Title: GDPD5 Glycerophosphodiester phosphodiesterase domain-containing protein 5 in Homo sapiens [Q8WTR4]

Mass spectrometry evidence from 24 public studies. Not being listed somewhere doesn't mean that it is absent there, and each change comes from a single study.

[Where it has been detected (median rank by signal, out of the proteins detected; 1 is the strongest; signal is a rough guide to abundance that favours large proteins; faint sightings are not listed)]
iPSC-derived dopaminergic neurons; no. 2600 of 8800 (1 study)
kidney endothelial cells; no. 4000 of 8500 (1 study)
iPSC-derived retinal pigment epithelium; no. 3800 of 7600 (1 study)
Merkel cell carcinoma xenograft tumor (Homo sapiens with Mus musculus); no. 4600 of 11000 (1 study)
cardiac endothelial cells; no. 4300 of 8400 (1 study)
iPSC-derived cortical neurons; no. 3200 of 4600 (1 study)
HUVEC; no. 4400 of 8500 (1 study)
substantia nigra; no. 3600 of 5200 (1 study)
lung endothelial cells; no. 4700 of 8500 (1 study)
endothelial colony forming cells; no. 4800 of 8300 (1 study)
TT cells; no. 4800 of 8100 (1 study)
brain endothelial cells; no. 5000 of 8500 (1 study)
liver endothelial cells; no. 5100 of 8400 (1 study)
prefrontal cortex; no. 5100 of 8500 (1 study)
blood outgrowth endothelial cells; no. 5200 of 8300 (1 study)
hippocampal graft (Homo sapiens with Mus musculus); no. 5100 of 7600 (1 study)
aortic endothelial cells; no. 5800 of 8600 (1 study)
HT-1080 cells; no. 5900 of 8900 (1 study)

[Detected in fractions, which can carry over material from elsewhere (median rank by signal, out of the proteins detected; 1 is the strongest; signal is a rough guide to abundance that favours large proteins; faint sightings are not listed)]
BJAB cells, cell surface; no. 68 of 940 (1 study)
HF-TERT fibroblasts, cell surface (Homo sapiens with human cytomegalovirus); no. 510 of 1700 (1 study)

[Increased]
cortical organoids (IDMA medium) vs undifferentiated iPSCs [10-week cortical organoids differentiated from human induced pluripotent stem cells vs human induced pluripotent stem cells (UCLiOO017-A-1 line)]: quantified only in IDMA organoid (n=3)
cortical organoids (BrainPhys medium) vs undifferentiated iPSCs [10-week cortical organoids differentiated from human induced pluripotent stem cells vs human induced pluripotent stem cells (UCLiOO017-A-1 line)]: quantified only in BrainPhys organoid (n=3)
Torin plus ATR inhibitor vs Torin alone [cultured human cells (FamC set)]: 1.3× (n=4)
Ngn2-induced neurons (18 days) vs hiPSCs [human hiPSC-derived Ngn2-induced neurons vs human hiPSCs]: 19× (n=2)
day 14 of neuronal induction vs undifferentiated iPSCs [human iPSC-derived cells carrying doxycycline-inducible NGN2, cultured feeder-free]: quantified only in Day 14 neurons (n=3)
day 10 of neuronal differentiation vs undifferentiated iPSCs [human KOLF2.1J iPSCs differentiated into neurons in culture]: quantified only in day 10 (n=5)
day 14 of neuronal differentiation vs undifferentiated iPSCs [human KOLF2.1J iPSCs differentiated into neurons in culture]: quantified only in day 14 (n=5)
day 21 of neuronal differentiation vs undifferentiated iPSCs [human KOLF2.1J iPSCs differentiated into neurons in culture]: quantified only in day 21 (n=5)
day 28 of neuronal differentiation vs undifferentiated iPSCs [human KOLF2.1J iPSCs differentiated into neurons in culture]: quantified only in day 28 (n=5)
day 15 of differentiation vs day 0, wild type [human LUHMES cells differentiated towards neurons in culture]: quantified only in WT day 15 (n=3)

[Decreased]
TNFα and IL-1β stimulation (7 days) vs unstimulated [small extracellular vesicles from the supernatant of human iPSC-derived astrocytes]: quantified only in resting D7 (n=5)
TNFα and IL-1β stimulation (14 days) vs unstimulated [small extracellular vesicles from the supernatant of human iPSC-derived astrocytes]: quantified only in resting D14 (n=5)
48 h after enzymatic dissociation vs undissociated monolayer [human induced pluripotent stem cell-derived retinal pigment epithelium monolayers]: 1.3× (n=3)

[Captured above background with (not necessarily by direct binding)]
Rab3b-APEX2 pull-down vs NES-APEX2 pull-down [streptavidin pull-downs of biotinylated proteins from human umbilical vein endothelial cells (HUVEC)]: quantified only in Rab3b-APEX2 (n=3)

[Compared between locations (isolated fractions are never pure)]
density fraction 4 (endo-lysosomal-enriched EVs) vs fraction 1 (plasma membrane-enriched EVs) [extracellular vesicles isolated by density gradient from postmortem brain tissue of individuals with Alzheimer's disease]: 2× higher (n=8)
non-vesicular fraction vs small EVs [conditioned medium of human DiFi colorectal cancer cells grown in a 3D hollow-fiber bioreactor]: quantified only in Small EVs (n=4)